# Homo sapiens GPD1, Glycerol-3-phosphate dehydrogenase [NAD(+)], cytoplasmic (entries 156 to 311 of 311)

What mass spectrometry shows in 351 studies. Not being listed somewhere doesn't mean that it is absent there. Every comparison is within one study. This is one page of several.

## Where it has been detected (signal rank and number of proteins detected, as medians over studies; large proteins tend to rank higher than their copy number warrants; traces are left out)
  interventricular septum | rank 2600 of 5400 (1 study)
  pancreas | rank 2800 of 6300 (2 studies)
  pericytes (Homo sapiens with Severe acute respiratory syndrome coronavirus 2) | rank 2900 of 6500 (1 study)
  colorectal cancer organoids | rank 2800 of 6200 (1 study)
  pericytes (Homo sapiens with Human immunodeficiency virus 1 with Severe acute respiratory syndrome coronavirus 2) | rank 3000 of 6500 (1 study)
  MDA-MB-415 cells | rank 2300 of 4000 (1 study)
  retinal pigment epithelium | rank 3300 of 7100 (1 study)
  intestinal organoid monolayers (Homo sapiens with microbial community) | rank 3200 of 6300 (1 study)
  right atrial appendage | rank 2500 of 3900 (1 study)
  pericytes | rank 3400 of 6500 (1 study)
  lung tumor | rank 3100 of 5300 (2 studies, 2400 to 3800)
  pancreatic stroma | rank 3200 of 5300 (1 study)
  medulloblastoma | rank 3900 of 7700 (2 studies, 3000 to 4800)
  gastric cancer cell lines | rank 3900 of 7500 (1 study)
  cortical organoids | rank 3500 of 6100 (1 study)
  renal proximal tubular epithelial cells | rank 3900 of 7500 (1 study)
  neurons | rank 3400 of 5800 (1 study)
  articular chondrocytes | rank 4000 of 7200 (1 study)
  Merkel cell carcinoma xenograft tumor (Homo sapiens with Mus musculus) | rank 4900 of 11000 (1 study)
  double-positive cells | rank 3600 of 5800 (1 study)
  renal proximal tubular epithelial cells (Homo sapiens with BK polyomavirus) | rank 4100 of 7500 (1 study)
  ovarian tumor | rank 4100 of 7300 (1 study)
  Ewing sarcoma xenograft tumors (Homo sapiens with Mus musculus) | rank 3600 of 5600 (1 study)
  iPSC-derived retinal pigment epithelium | rank 4200 of 7600 (1 study)
  colorectal tumor | rank 4900 of 10000 (1 study)
  exocrine pancreas | rank 4400 of 6700 (1 study)
  TT cells | rank 4900 of 8100 (1 study)
  HT-29 cells | rank 5200 of 9100 (3 studies, 3200 to 5500)
  urothelial cells (Homo sapiens with BK polyomavirus) | rank 4800 of 7500 (1 study)
  sperm | rank 4600 of 6800 (2 studies, 3100 to 6000)
  urothelial cells | rank 5100 of 7500 (1 study)
  RC-K8 cells | rank 5300 of 7800 (1 study)
  HCT116 cells | rank 6500 of 11000 (1 study)
  iPSC-derived neural cells | rank 5800 of 8300 (1 study)
  MDA-MB-468 cells | rank 6700 of 11000 (1 study)
  head and neck squamous cell carcinoma tumor | rank 6200 of 9200 (1 study)
  D283 Med cells | rank 6300 of 9600 (1 study)
  HEK293 cells | rank 7200 of 11000 (1 study)
  SK-MEL-28 cells | rank 7200 of 11000 (1 study)
  LS180 cells | rank 7400 of 11000 (1 study)

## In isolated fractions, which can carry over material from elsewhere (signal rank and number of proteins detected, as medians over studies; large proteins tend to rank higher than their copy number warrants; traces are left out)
  breast adipose tissue, extracellular vesicles | rank 62 of 2300 (1 study)
  adipocytes, culture medium | rank 100 of 1600 (1 study)
  spinal cord, synaptoneurosomes | rank 200 of 5500 (1 study)
  skin fibroblasts, extracellular vesicles | rank 69 of 520 (1 study)
  kidney machine perfusate, depleted of abundant proteins | rank 75 of 600 (1 study)
  adipocytes, mitochondria | rank 190 of 2000 (1 study)
  liver, mitochondria | rank 93 of 480 (1 study)
  liver, S9 fraction | rank 130 of 850 (1 study)
  primary hepatocytes, culture medium | rank 140 of 870 (1 study)
  bronchoalveolar lavage fluid, depleted of abundant proteins | rank 220 of 1700 (1 study)
  liver, RIPA-soluble fraction | rank 260 of 2200 (1 study)
  glomerulus, cellular fraction | rank 270 of 2300 (1 study)
  kidney tubulointerstitium, extracellular matrix-enriched fraction | rank 230 of 1500 (1 study)
  urine, extracellular vesicles | rank 310 of 2200 (4 studies, 120 to 360)
  omentum, extracellular matrix | rank 210 of 730 (1 study)
  white matter, extracellular vesicles | rank 480 of 3500 (1 study)
  HepG2 cells, culture medium | rank 320 of 1100 (1 study)
  glomerulus, extracellular matrix-enriched fraction | rank 320 of 1100 (1 study)
  amniotic fluid, extracellular vesicles | rank 650 of 4100 (2 studies, 430 to 870)
  kidney tubulointerstitium, cellular fraction | rank 470 of 2000 (1 study)
  liver, low-speed pellet | rank 640 of 3600 (1 study)
  blood plasma, depleted of abundant proteins | rank 650 of 2600 (2 studies, 440 to 860)
  angular gyrus, sarkosyl-insoluble fraction | rank 830 of 4000 (1 study)
  appendix, lysosome-enriched fraction | rank 640 of 2100 (1 study)
  kidney organoids, extracellular matrix | rank 820 of 3500 (1 study)
  liver, microsomes | rank 880 of 3800 (1 study)
  brain white matter, myelin | rank 1000 of 4600 (1 study)
  retina, lysis buffer extract | rank 1200 of 4400 (1 study)
  cerebral cortex, synaptoneurosomes | rank 1400 of 5400 (1 study)

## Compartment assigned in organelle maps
  cytosol, including cytoskeleton | HCC827 cells
  cytosol | SGBS adipocytes

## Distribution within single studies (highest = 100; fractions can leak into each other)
  SK-BR-3 cells 100, HCC1187 cells 32, HCC1937 cells 32, MCF7 cells 26, down to BT-549 cells 15
  T47D cells 100, MDA-MB-157 cells 24, HCC1143 cells 21, MCF7 cells 20, down to CAL-51 cells 15
  hepatocytes 100, Kupffer cells 4
  HT-29 cells 100, induced pluripotent stem cells 6, RKO cells 3
  NALM-6 cells 100, TANOUE cells 78, Kasumi-9 cells 67, Kasumi-10 cells 56, down to KOPN-8 cells 9
  NUGC cells 100
  adipocytes 100, white adipose tissue 36, stromal vascular fraction 2
  HepG2 cells 100, HuH-1 cells 30, HuH-6 cells 17, Hep3B cells 14, down to PLC/PRF/5 cells 6
  HepG2 cells 100, RKO cells 5
  HepG2 cells 100, HuH-1 cells 30, Huh-6 cells 17, Hep3B cells 14, down to PLC/PRF/5 cells 6

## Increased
  rosiglitazone vs solvent control — adipocytes differentiated in culture from stromal vascular fraction cells of human subcutaneous adipose tissue — 110× (n=7)
  cerebral amyloid angiopathy vs non-demented controls (Braak 0-3) — frontal cortex tissue homogenates from human donors — 1.7× (n=5)
  induced hepatocytes vs iPSCs, both control — induced hepatocytes differentiated from human iPSCs in culture vs human induced pluripotent stem cells — quantified only in iHep control (n=5)
  day 1 vs day 0 of neuronal differentiation — H9 human embryonic stem cells differentiating into induced neurons by NGN2 induction — 1.7× (n=2)
  day 2 vs day 0 of neuronal differentiation — H9 human embryonic stem cells differentiating into induced neurons by NGN2 induction — 1.8× (n=2)
  day 4 vs day 0 of neuronal differentiation — H9 human embryonic stem cells differentiating into induced neurons by NGN2 induction — 1.4× (n=2)
  day 60 vs day 5 of maturation, wild type — human iPSC-derived cardiomyocytes — 16× (n=3)
  day 11 of differentiation vs day 0 iPSCs — human Ff-I01 iPSCs differentiated into hepatocyte-like cells in 2D culture — 1.9× (n=3)
  day 13 of differentiation vs day 0 iPSCs — human Ff-I01 iPSCs differentiated into hepatocyte-like cells in 2D culture — 5.5× (n=3)
  day 17 of differentiation vs day 0 iPSCs — human Ff-I01 iPSCs differentiated into hepatocyte-like cells in 2D culture — 13× (n=2)
  day 21 of differentiation vs day 0 iPSCs — human Ff-I01 iPSCs differentiated into hepatocyte-like cells in 2D culture — 18× (n=3)
  basal-out suspension culture vs Matrigel culture, both in differentiation medium for 6 days — human jejunal enteroids derived from adult stem cells — 23× (n=4)
  apical-out suspension culture vs Matrigel culture, both in differentiation medium for 6 days — human jejunal enteroids derived from adult stem cells — 37× (n=4)
  hepatocellular carcinoma vs intrahepatic cholangiocarcinoma on normal liver — fresh-frozen tumour tissue from patients with liver or bile duct cancers — 10× (n=6)
  IGF1 supplementation vs none, day 7 of differentiation — primary human myotubes differentiated in culture from skeletal muscle myoblasts in serum-free medium — 2.4× (n=4)
  IGF1 supplementation vs none, day 8 of differentiation — primary human myotubes differentiated in culture from skeletal muscle myoblasts in serum-free medium — 4.2× (n=4)
  IGF1 supplementation vs none, day 9 of differentiation — primary human myotubes differentiated in culture from skeletal muscle myoblasts in serum-free medium — 3.1× (n=4)
  IGF1 supplementation vs none, day 10 of differentiation — primary human myotubes differentiated in culture from skeletal muscle myoblasts in serum-free medium — 3.1× (n=4)
  day 10 vs day 1 of differentiation, with IGF1 — primary human myotubes differentiated in culture from skeletal muscle myoblasts in serum-free medium — 4.1× (n=4)
  2 days after wounding vs 1 day after wounding — full-thickness skin biopsies from leg wounds of healthy older adults — 1.5× (n=14)
  day 60 vs day 40 — intact dorsal forebrain-enriched telencephalic organoids grown from human H9 embryonic stem cells — 1.4× (n=3)

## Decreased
  adrenocortical tumour vs normal adrenal tissue — adrenal gland tissue from children — 2.1× (n=32)
  term vs second trimester gestation — extracellular vesicles isolated from human amniotic fluid — 4.1× (n=6)
  triple-negative breast tumor vs matched adjacent non-tumor tissue — surgically resected breast tissue from patients with triple-negative breast cancer — 23× (n=9)
  3D culture vs 2D culture — human C3A hepatocellular carcinoma cells — 2.7× (n=3)
  colorectal cancer tumor vs adjacent normal tissue — colon tissue from colorectal cancer patients — 1.9× (n=45)
  high-dose deoxynivalenol vs DMSO vehicle — differentiated human HepaRG hepatocyte-like cells — 1.9× (n=4)
  HNF4A DNA-binding domain deletion vs wild type, at day 9 — hepatic progenitor cells (day 9 of differentiation) derived from human embryonic stem cells — quantified only in Day 9 WT (n=4)
  HNF4A DNA-binding domain deletion vs wild type, at day 16 — immature hepatocytes (day 16 of differentiation) derived from human embryonic stem cells — quantified only in Day 16 WT (n=4)
  two weeks vs one week in culture, untreated — 3D spheroids of primary human hepatocytes — 1.7× (n=3)
  serum-free substitute vs fetal bovine serum at seeding, 1 week culture — 3D spheroids of primary human hepatocytes — 1.7× (n=4)
  ulcer edge vs paired non-involved tissue — ileal biopsies from patients with Crohn's disease — 1.8× (n=8)
  day 8 vs day 0 of neuronal differentiation — H9 human embryonic stem cells differentiating into induced neurons by NGN2 induction — 1.5× (n=2)
  day 10 vs day 0 of neuronal differentiation — H9 human embryonic stem cells differentiating into induced neurons by NGN2 induction — 1.6× (n=2)
  day 12 vs day 0 of neuronal differentiation — H9 human embryonic stem cells differentiating into induced neurons by NGN2 induction — 2.5× (n=2)
  chromophobe renal cell carcinoma tumour vs adjacent healthy kidney tissue — adjacent non-tumour kidney tissue from patients with chromophobe renal cell carcinoma — 410× (n=10)
  polyomavirus BK nephropathy vs stable graft function control — formalin-fixed paraffin-embedded kidney transplant biopsies from patients — 2.9× (n=5, technical repeats)
  hypoxia (1% O2, 48 h) vs normoxia at day 20 — iPSC-derived kidney organoids at day 20 of differentiation — 1.6× (n=4)
  day 34 vs day 22 of differentiation — kidney organoids differentiated from human induced pluripotent stem cells — 3.7× (n=3)
  hepatocellular carcinoma tumor vs adjacent non-tumor tissue — liver tissue from patients with hepatocellular carcinoma — 9.5× (n=124)
  hepatocellular carcinoma tumor vs matched adjacent non-tumor tissue — liver tissue of hepatocellular carcinoma patients — 4.5× (n=8)
  lymphocyte-rich hepatocellular carcinoma vs adjacent normal tissue — formalin-fixed paraffin-embedded liver tissue from patients with hepatocellular carcinoma — 3.8× (n=13)
  hepatocellular carcinoma tumor vs adjacent non-tumorous liver — immune cell-depleted cell pellets (tumor, hepatocyte and stromal cells) from liver tissue of patients with hepatocellular carcinoma — 3.4× (n=29)
  severe alcohol-related hepatitis vs healthy liver — RIPA-soluble protein fraction of human liver tissue — 6× (n=11)
  alcohol-related cirrhosis vs healthy liver — RIPA-soluble protein fraction of human liver tissue — 3.4× (n=11)
  severe alcohol-related hepatitis vs healthy liver — RIPA-insoluble protein fraction of human liver tissue — 3.7× (n=11)
  lung adenocarcinoma vs matched adjacent normal lung — surgically resected lung tissue from lung adenocarcinoma patients — quantified only in normal adjacent lung (n=22)
  lung tumor vs normal tumor-adjacent tissue — lung tissue of non-small cell lung cancer patients — 3.8× (n=25)
  squamous cell carcinoma vs adenocarcinoma — early-stage non-small cell lung cancer tumours — 1.7× (n=32)
  large cell carcinoma vs adenocarcinoma — early-stage non-small cell lung cancer tumours — 1.9× (n=22)
  large cell neuroendocrine carcinoma vs adenocarcinoma — early-stage non-small cell lung cancer tumours — 1.8× (n=10)
  48 h after enzymatic dissociation vs undissociated monolayer — human induced pluripotent stem cell-derived retinal pigment epithelium monolayers — 1.3× (n=3)
  salivary duct carcinoma vs non-tumoral tissue — FFPE salivary gland tissue from patients — 22× (n=3)
  10 µM TBBPA vs DMSO (8 days) — in vitro differentiated human SGBS adipocytes — 1.6× (n=4)
  differentiated vs undifferentiated, wild type — human SH-SY5Y neuroblastoma cells — 2.2× (n=3)
  long-term endurance training vs untrained, in men — vastus lateralis skeletal muscle of adult men — 1.3× (n=9)

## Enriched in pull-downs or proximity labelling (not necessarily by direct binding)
  PLIN1-APEX2 labeling vs negative control without H2O2, both with forskolin — neutravidin pull-downs of biotinylated proteins from human adipocytes differentiated in culture from adipose-derived progenitor cells — quantified only in PLIN1 Fsk (n=3)

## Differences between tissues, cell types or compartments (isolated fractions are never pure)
  primary adipocytes vs stromal vascular fraction — Homo sapiens — 54× higher (n=7)
  density fraction 4 (endo-lysosomal-enriched EVs) vs fraction 1 (plasma membrane-enriched EVs) — extracellular vesicles isolated by density gradient from postmortem brain tissue of individuals with Alzheimer's disease — 2.2× lower (n=8)
  density fraction 7 (mitochondria-enriched EVs) vs fraction 4 (endo-lysosomal-enriched EVs) — extracellular vesicles isolated by density gradient from postmortem brain tissue of individuals with Alzheimer's disease — 1.8× lower (n=8)
  density fraction 8 vs fraction 1 — extracellular vesicles isolated by density gradient from postmortem brain tissue of individuals with Alzheimer's disease — 3× lower (n=5)
  isolated cerebral vessels vs bulk cortical tissue — cortical brain tissue of healthy adult humans — 19× lower (n=4)
  fibroblastic foci vs IPF alveoli — laser-capture microdissected formalin-fixed lung tissue from humans — 3.8× lower (n=12)
  hepatic stellate cells vs hepatocytes — Homo sapiens — quantified only in Hepatocytes (n=3)
  HT-29 cells vs iPSCs — Homo sapiens — 17× higher (n=3)
  liver sinusoidal endothelial cells vs hepatocytes — Homo sapiens — quantified only in Hepatocytes (n=3)
  hSYN1::dTomato+ neurons vs SOX2::EGFP+ progenitors at day 60 — Homo sapiens — 2.1× higher (n=3)
  islets vs exocrine tissue, non-pregnant — Homo sapiens — 14× higher (n=6)
  type II vs type I fibers, before training — Homo sapiens skeletal muscle — 2.1× higher (n=12)
  type II vs type I fibers, before training — Homo sapiens skeletal muscle — 1.8× higher (n=12)
  fast-twitch vs slow-twitch fibers, before training — Homo sapiens skeletal muscle fibers — 2.2× higher (n=5)
  type 2 vs type 1 fibres, before training — Homo sapiens — 1.6× higher (n=4)
  whole adipose tissue vs stromal vascular fraction — Homo sapiens — 20× higher (n=7)
  purified myelin vs white matter homogenate — Homo sapiens white matter — 3.9× lower (n=2)
  white matter vs cortex in control brain — laser-microdissected formalin-fixed post-mortem human brain tissue — 5.7× higher (n=3)